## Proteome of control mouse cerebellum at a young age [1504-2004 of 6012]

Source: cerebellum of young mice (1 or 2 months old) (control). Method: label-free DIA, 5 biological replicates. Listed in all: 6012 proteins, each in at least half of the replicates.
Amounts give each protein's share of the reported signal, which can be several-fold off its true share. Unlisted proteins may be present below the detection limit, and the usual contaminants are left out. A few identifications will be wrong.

| rank | gene | share (ppm) |
| --- | --- | --- |
| 1504 | Chn2 | 87 |
| 1505 | Fnta | 87 |
| 1506 | Psd3 | 87 |
| 1507 | Hmgb2 | 87 |
| 1508 | Psmc2 | 87 |
| 1509 | Stxbp5 | 87 |
| 1510 | Epm2aip1 | 87 |
| 1511 | Aacs | 86 |
| 1512 | Cacna1a | 86 |
| 1513 | Atcay | 86 |
| 1514 | Gnl1 | 86 |
| 1515 | Cep76 | 86 |
| 1516 | Fyn | 86 |
| 1517 | Lactb2 | 86 |
| 1518 | Gclm | 86 |
| 1519 | Scrn3 | 86 |
| 1520 | Slc25a20 | 86 |
| 1521 | Gstz1 | 86 |
| 1522 | Sec14l2 | 86 |
| 1523 | Dnpep | 86 |
| 1524 | Paics | 86 |
| 1525 | Cox7c | 86 |
| 1526 | Mark2 | 86 |
| 1527 | Avl9 | 86 |
| 1528 | Atp2b4 | 86 |
| 1529 | Ank3 | 86 |
| 1530 | Cpe | 85 |
| 1531 | Itpka | 85 |
| 1532 | Uggt1 | 85 |
| 1533 | Eif3i | 85 |
| 1534 | Porcn | 85 |
| 1535 | Fbxo22 | 85 |
| 1536 | Sparcl1 | 85 |
| 1537 | Psmd3 | 85 |
| 1538 | Chchd6 | 85 |
| 1539 | Dnajc7 | 85 |
| 1540 | Hexb | 84 |
| 1541 | Wbp2 | 84 |
| 1542 | Prkce | 84 |
| 1543 | Agap3 | 84 |
| 1544 | Atxn2l | 84 |
| 1545 | Hnrnpa0 | 84 |
| 1546 | Arrb1 | 84 |
| 1547 | Igsf9b | 84 |
| 1548 | Adgrl3 | 84 |
| 1549 | Bcap31 | 84 |
| 1550 | Znf207 | 84 |
| 1551 | Dync1li2 | 84 |
| 1552 | Myo1d | 84 |
| 1553 | Sez6l2 | 84 |
| 1554 | Pdp1 | 84 |
| 1555 | Lrrc47 | 84 |
| 1556 | Mtx2 | 84 |
| 1557 | Farsa | 84 |
| 1558 | Marcks | 84 |
| 1559 | Lrpap1 | 84 |
| 1560 | Setd7 | 83 |
| 1561 | Atad1 | 83 |
| 1562 | Uba5 | 83 |
| 1563 | Srgap2 | 83 |
| 1564 | Nnt | 83 |
| 1565 | Eif4h | 83 |
| 1566 | Hspg2 | 83 |
| 1567 | Arl8a | 83 |
| 1568 | Aldh18a1 | 83 |
| 1569 | Rbm39 | 83 |
| 1570 | Usp24 | 83 |
| 1571 | Dnajb2 | 83 |
| 1572 | Kctd8 | 83 |
| 1573 | Dgkg | 83 |
| 1574 | Q91V76 | 83 |
| 1575 | Chmp5 | 83 |
| 1576 | Kbtbd11 | 83 |
| 1577 | Ddx19a | 83 |
| 1578 | Ctsa | 82 |
| 1579 | Ctnna1 | 82 |
| 1580 | Anxa2 | 82 |
| 1581 | Dock1 | 82 |
| 1582 | Cars1 | 82 |
| 1583 | Cbln3 | 82 |
| 1584 | Brsk1 | 82 |
| 1585 | Acad8 | 82 |
| 1586 | Arhgef7 | 82 |
| 1587 | Rap1gap | 82 |
| 1588 | Septin9 | 81 |
| 1589 | Gnai1 | 81 |
| 1590 | Pacs2 | 81 |
| 1591 | Trio | 81 |
| 1592 | Ttn | 81 |
| 1593 | Fkbp3 | 81 |
| 1594 | Dnajc5 | 81 |
| 1595 | Pde6d | 81 |
| 1596 | Luc7l2 | 81 |
| 1597 | Gria1 | 81 |
| 1598 | Sdr39u1 | 81 |
| 1599 | Nt5c2 | 80 |
| 1600 | Kcna1 | 80 |
| 1601 | Ugp2 | 80 |
| 1602 | Srgap3 | 80 |
| 1603 | Hgs | 80 |
| 1604 | Nid1 | 80 |
| 1605 | Pqbp1 | 80 |
| 1606 | Cdk5 | 80 |
| 1607 | Sparc | 80 |
| 1608 | Rps6 | 80 |
| 1609 | Magoh/Magohb | 80 |
| 1610 | Ppp2r5a | 80 |
| 1611 | Rab31 | 80 |
| 1612 | Pcyox1l | 80 |
| 1613 | Nit1 | 80 |
| 1614 | Hip1 | 79 |
| 1615 | Adcy8 | 79 |
| 1616 | Eloc | 79 |
| 1617 | Hcn2 | 79 |
| 1618 | Clpp | 79 |
| 1619 | Eml1 | 79 |
| 1620 | L1cam | 79 |
| 1621 | Prkag1 | 79 |
| 1622 | Pdcd5 | 79 |
| 1623 | Cdc42ep4 | 79 |
| 1624 | Nbea | 79 |
| 1625 | S100a13 | 79 |
| 1626 | Slc38a3 | 79 |
| 1627 | Atp6ap1 | 79 |
| 1628 | Mcu | 78 |
| 1629 | Gatd1 | 78 |
| 1630 | Ap3s2 | 78 |
| 1631 | Tomm40l | 78 |
| 1632 | Cyth2 | 78 |
| 1633 | Cygb | 78 |
| 1634 | Hip1r | 78 |
| 1635 | Mybbp1a | 78 |
| 1636 | Coro1c | 78 |
| 1637 | Fhl1 | 78 |
| 1638 | Ufl1 | 78 |
| 1639 | Serbp1 | 78 |
| 1640 | Wdr47 | 78 |
| 1641 | Gng3 | 77 |
| 1642 | Hsdl1 | 77 |
| 1643 | Hsd17b11 | 77 |
| 1644 | Gltp | 77 |
| 1645 | Mug1 | 77 |
| 1646 | Por | 77 |
| 1647 | Upf1 | 77 |
| 1648 | Timm50 | 77 |
| 1649 | Hapln2 | 77 |
| 1650 | Ephb2 | 77 |
| 1651 | Fbl | 77 |
| 1652 | Gtf2i | 77 |
| 1653 | Ajm1 | 77 |
| 1654 | Slc6a17 | 77 |
| 1655 | Psma4 | 77 |
| 1656 | Dlg3 | 77 |
| 1657 | Rcc1 | 77 |
| 1658 | Arfgap2 | 76 |
| 1659 | Ppp1r16b | 76 |
| 1660 | Tars1 | 76 |
| 1661 | Scp2 | 76 |
| 1662 | Luc7l | 76 |
| 1663 | Stub1 | 76 |
| 1664 | Cryl1 | 76 |
| 1665 | Ptpn1 | 76 |
| 1666 | Rragc | 76 |
| 1667 | Mtarc2 | 76 |
| 1668 | Hnrnpf | 76 |
| 1669 | Adprh | 76 |
| 1670 | Cdkn1b | 76 |
| 1671 | Rabgef1 | 76 |
| 1672 | Sec23ip | 76 |
| 1673 | Macf1 | 76 |
| 1674 | Vps45 | 76 |
| 1675 | Impact | 76 |
| 1676 | Kpna4 | 76 |
| 1677 | Nans | 76 |
| 1678 | Usp46 | 76 |
| 1679 | Prdx4 | 76 |
| 1680 | Nmral1 | 75 |
| 1681 | Nfib | 75 |
| 1682 | Eif4g3 | 75 |
| 1683 | Akt2 | 75 |
| 1684 | Grin1 | 75 |
| 1685 | Syt7 | 75 |
| 1686 | Arap1 | 75 |
| 1687 | Smc3 | 75 |
| 1688 | Opalin | 75 |
| 1689 | Pccb | 75 |
| 1690 | Abi2 | 74 |
| 1691 | Plpp3 | 74 |
| 1692 | Pin1 | 74 |
| 1693 | Snrpa1 | 74 |
| 1694 | Itpr2 | 74 |
| 1695 | Dst | 74 |
| 1696 | Fn3krp | 74 |
| 1697 | Tpr | 74 |
| 1698 | Hacd3 | 74 |
| 1699 | Fto | 74 |
| 1700 | Htra1 | 74 |
| 1701 | Rab23 | 74 |
| 1702 | Wasf3 | 74 |
| 1703 | Ubxn1 | 73 |
| 1704 | Asl | 73 |
| 1705 | Prmt8 | 73 |
| 1706 | Suox | 73 |
| 1707 | Dpy30 | 73 |
| 1708 | Ddi2 | 73 |
| 1709 | Ermn | 73 |
| 1710 | Tle3 | 73 |
| 1711 | Asns | 73 |
| 1712 | Psmd4 | 73 |
| 1713 | Ctnnd2 | 73 |
| 1714 | Ppp2r2a | 73 |
| 1715 | Gars1 | 73 |
| 1716 | Psmc5 | 73 |
| 1717 | Akr1e2 | 73 |
| 1718 | Dmd | 73 |
| 1719 | Grid2ip | 73 |
| 1720 | Uba3 | 72 |
| 1721 | Prrt2 | 72 |
| 1722 | Rmdn3 | 72 |
| 1723 | Atl2 | 72 |
| 1724 | Aida | 72 |
| 1725 | Rps8 | 72 |
| 1726 | Lamtor1 | 72 |
| 1727 | Faf2 | 72 |
| 1728 | Lars1 | 72 |
| 1729 | Map7d1 | 72 |
| 1730 | Tollip | 72 |
| 1731 | Mprip | 72 |
| 1732 | Rdh14 | 72 |
| 1733 | Cmas | 72 |
| 1734 | Plin3 | 72 |
| 1735 | Alcam | 72 |
| 1736 | Slc25a10 | 72 |
| 1737 | Mrps5 | 72 |
| 1738 | Cryz | 72 |
| 1739 | Gfm1 | 72 |
| 1740 | Inpp1 | 72 |
| 1741 | Samm50 | 71 |
| 1742 | Brd4 | 71 |
| 1743 | Ppif | 71 |
| 1744 | Gyg1 | 71 |
| 1745 | Ipo5 | 71 |
| 1746 | Emc7 | 71 |
| 1747 | Clcn4 | 71 |
| 1748 | Ube2o | 71 |
| 1749 | Tdrkh | 71 |
| 1750 | Amt | 71 |
| 1751 | Dgke | 71 |
| 1752 | Nup54 | 71 |
| 1753 | Rab11fip5 | 71 |
| 1754 | Micu1 | 71 |
| 1755 | Nrxn3 | 71 |
| 1756 | Ppfia3 | 71 |
| 1757 | Gria3 | 71 |
| 1758 | Msra | 71 |
| 1759 | Pacsin2 | 71 |
| 1760 | Psmg1 | 70 |
| 1761 | Plxnb2 | 70 |
| 1762 | Cope | 70 |
| 1763 | Slc1a4 | 70 |
| 1764 | Bles03 | 70 |
| 1765 | Supt6h | 70 |
| 1766 | Prrc2a | 70 |
| 1767 | Pdia6 | 70 |
| 1768 | Ilk | 70 |
| 1769 | Nckipsd | 70 |
| 1770 | Syn3 | 70 |
| 1771 | Snrpd2 | 70 |
| 1772 | Farp1 | 70 |
| 1773 | Znrd2 | 70 |
| 1774 | Appl2 | 70 |
| 1775 | Sorl1 | 70 |
| 1776 | Sh3gl1 | 70 |
| 1777 | Sars2 | 70 |
| 1778 | Cbs | 70 |
| 1779 | Abcb1a | 70 |
| 1780 | Ppp2r5c | 70 |
| 1781 | Atp5mk | 70 |
| 1782 | Drg1 | 70 |
| 1783 | Mob4 | 70 |
| 1784 | Clu | 70 |
| 1785 | Dnajb4 | 70 |
| 1786 | Carmil2 | 69 |
| 1787 | Cops5 | 69 |
| 1788 | Pcyox1 | 69 |
| 1789 | Rab3gap1 | 69 |
| 1790 | Dnajc11 | 69 |
| 1791 | Snrnp40 | 69 |
| 1792 | Nova1 | 69 |
| 1793 | Etnppl | 69 |
| 1794 | Nup155 | 69 |
| 1795 | Actl6b | 69 |
| 1796 | Dcaf7 | 69 |
| 1797 | RtcA | 69 |
| 1798 | Gstm5 | 69 |
| 1799 | Agap1 | 69 |
| 1800 | Wdr77 | 69 |
| 1801 | RO60 | 69 |
| 1802 | Gmfb | 69 |
| 1803 | Snrnp200 | 68 |
| 1804 | Cmpk2 | 68 |
| 1805 | Adsl | 68 |
| 1806 | Ssr1 | 68 |
| 1807 | Irf2bpl | 68 |
| 1808 | Pitpnc1 | 68 |
| 1809 | Mpst | 68 |
| 1810 | Adss1 | 68 |
| 1811 | Nap1l1 | 68 |
| 1812 | Vps51 | 68 |
| 1813 | Rap2a | 68 |
| 1814 | Eif3e | 68 |
| 1815 | Lrrc8a | 68 |
| 1816 | Msrb2 | 68 |
| 1817 | Fat2 | 68 |
| 1818 | Timm44 | 68 |
| 1819 | Vwa5a | 68 |
| 1820 | Trim32 | 68 |
| 1821 | Nt5dc3 | 68 |
| 1822 | Dhrs7b | 68 |
| 1823 | Tsg101 | 68 |
| 1824 | Csde1 | 68 |
| 1825 | Cnksr2 | 67 |
| 1826 | Gart | 67 |
| 1827 | Nop56 | 67 |
| 1828 | Krt8 | 67 |
| 1829 | Tapt1 | 67 |
| 1830 | Rab12 | 67 |
| 1831 | Ncs1 | 67 |
| 1832 | Gucy1b1 | 67 |
| 1833 | Cbx3 | 67 |
| 1834 | Pnpt1 | 67 |
| 1835 | Eif6 | 67 |
| 1836 | Hdhd3 | 67 |
| 1837 | Appl1 | 67 |
| 1838 | Sh3glb1 | 67 |
| 1839 | Alg2 | 66 |
| 1840 | Sec23a | 66 |
| 1841 | Hdlbp | 66 |
| 1842 | Wrnip1 | 66 |
| 1843 | Coro2a | 66 |
| 1844 | Cpne9 | 66 |
| 1845 | Ubr4 | 66 |
| 1846 | Ppig | 66 |
| 1847 | Cpm | 66 |
| 1848 | Vipas39 | 66 |
| 1849 | Rasa3 | 66 |
| 1850 | Kcnj10 | 66 |
| 1851 | Vac14 | 66 |
| 1852 | Stim1 | 66 |
| 1853 | Mmut | 66 |
| 1854 | Pmpca | 66 |
| 1855 | Prex1 | 66 |
| 1856 | Cherp | 66 |
| 1857 | M6pr | 66 |
| 1858 | Anln | 66 |
| 1859 | Lgi4 | 66 |
| 1860 | Cdc42bpa | 65 |
| 1861 | Csnk2a2 | 65 |
| 1862 | Mbnl2 | 65 |
| 1863 | Psmf1 | 65 |
| 1864 | Rab3gap2 | 65 |
| 1865 | Elmo2 | 65 |
| 1866 | Ppt1 | 65 |
| 1867 | Hmox2 | 65 |
| 1868 | Atg3 | 65 |
| 1869 | Slc8a1 | 65 |
| 1870 | Kyat1 | 65 |
| 1871 | Flot2 | 65 |
| 1872 | Slc12a4 | 65 |
| 1873 | Nup88 | 65 |
| 1874 | Lactb | 65 |
| 1875 | Emc1 | 65 |
| 1876 | Ephx2 | 65 |
| 1877 | Nomo1 | 65 |
| 1878 | Pdcd10 | 65 |
| 1879 | Eml2 | 65 |
| 1880 | Psmd6 | 65 |
| 1881 | Exog | 65 |
| 1882 | Sypl1 | 64 |
| 1883 | Ehd4 | 64 |
| 1884 | Glg1 | 64 |
| 1885 | Snrpb2 | 64 |
| 1886 | Vmp1 | 64 |
| 1887 | Smc1a | 64 |
| 1888 | Asph | 64 |
| 1889 | Prpf6 | 64 |
| 1890 | Dip2a | 64 |
| 1891 | Fdps | 64 |
| 1892 | Mettl26 | 64 |
| 1893 | RTRAF | 63 |
| 1894 | Lyrm4 | 63 |
| 1895 | Enpp6 | 63 |
| 1896 | Lamtor2 | 63 |
| 1897 | Trappc1 | 63 |
| 1898 | Ablim2 | 63 |
| 1899 | Pip4k2c | 63 |
| 1900 | Camkk2 | 63 |
| 1901 | Stt3a | 63 |
| 1902 | Rfk | 63 |
| 1903 | Ranbp2 | 63 |
| 1904 | Sncg | 63 |
| 1905 | Grm4 | 63 |
| 1906 | Rbm4 | 63 |
| 1907 | Coq8a | 63 |
| 1908 | Tfam | 63 |
| 1909 | Slc4a1 | 63 |
| 1910 | Braf | 63 |
| 1911 | Rimoc1 | 63 |
| 1912 | Nup98 | 63 |
| 1913 | Prpf31 | 63 |
| 1914 | Git1 | 63 |
| 1915 | Prpf40a | 63 |
| 1916 | Nfs1 | 63 |
| 1917 | Srm | 62 |
| 1918 | Fam131b | 62 |
| 1919 | Mpdu1 | 62 |
| 1920 | Eps8 | 62 |
| 1921 | Actc1/Acta1 | 62 |
| 1922 | Prkaa1 | 62 |
| 1923 | Gbe1 | 62 |
| 1924 | Ptbp1 | 62 |
| 1925 | Cr1l | 62 |
| 1926 | Prkcd | 62 |
| 1927 | Cpne1 | 62 |
| 1928 | Ptgds | 62 |
| 1929 | Cd2bp2 | 62 |
| 1930 | Eipr1 | 62 |
| 1931 | Csnk1a1 | 62 |
| 1932 | Ppm1e | 62 |
| 1933 | Rnmt | 62 |
| 1934 | Synrg | 62 |
| 1935 | Rrbp1 | 61 |
| 1936 | Ace | 61 |
| 1937 | Clint1 | 61 |
| 1938 | Zc2hc1a | 61 |
| 1939 | Rpl36a | 61 |
| 1940 | Bcar1 | 61 |
| 1941 | Trap1 | 61 |
| 1942 | Aarsd1 | 61 |
| 1943 | Slk | 61 |
| 1944 | Rims1 | 61 |
| 1945 | Epn2 | 61 |
| 1946 | Dhdh | 61 |
| 1947 | Trmt112 | 61 |
| 1948 | Cds2 | 61 |
| 1949 | Lgi2 | 61 |
| 1950 | Cep170 | 61 |
| 1951 | Ddx42 | 61 |
| 1952 | Dclk1 | 61 |
| 1953 | Manf | 61 |
| 1954 | Nolc1 | 61 |
| 1955 | Prpf4 | 61 |
| 1956 | Tsnax | 61 |
| 1957 | Wdr26 | 61 |
| 1958 | Vps50 | 61 |
| 1959 | Slc13a5 | 61 |
| 1960 | Txndc9 | 61 |
| 1961 | Stx16 | 61 |
| 1962 | Gpt | 61 |
| 1963 | Polr2a | 61 |
| 1964 | Adam11 | 60 |
| 1965 | Spast | 60 |
| 1966 | Vps13c | 60 |
| 1967 | Gabrd | 60 |
| 1968 | Cacng2 | 60 |
| 1969 | Slc27a1 | 60 |
| 1970 | Timm10 | 60 |
| 1971 | Macrod1 | 60 |
| 1972 | Naca | 60 |
| 1973 | Nherf2 | 60 |
| 1974 | Txndc17 | 60 |
| 1975 | Aldh3b1 | 60 |
| 1976 | Pdxdc1 | 60 |
| 1977 | Kars1 | 60 |
| 1978 | Nrdc | 60 |
| 1979 | Actr10 | 60 |
| 1980 | Fundc2 | 60 |
| 1981 | Wwox | 60 |
| 1982 | Eif3b | 60 |
| 1983 | Mvp | 60 |
| 1984 | Csdc2 | 60 |
| 1985 | Gcdh | 60 |
| 1986 | Mlf2 | 59 |
| 1987 | Akt1s1 | 59 |
| 1988 | Ptpn23 | 59 |
| 1989 | FAM120A | 59 |
| 1990 | Trappc9 | 59 |
| 1991 | Dpp10 | 59 |
| 1992 | Sar1b | 59 |
| 1993 | Timm29 | 59 |
| 1994 | Pithd1 | 59 |
| 1995 | Atxn10 | 59 |
| 1996 | Nme3 | 59 |
| 1997 | Ptk2 | 59 |
| 1998 | Fam120c | 59 |
| 1999 | Son | 59 |
| 2000 | Dhrs13 | 59 |
| 2001 | Usp8 | 59 |
| 2002 | Opa3 | 59 |
| 2003 | Slc25a46 | 59 |
| 2004 | Smarce1 | 59 |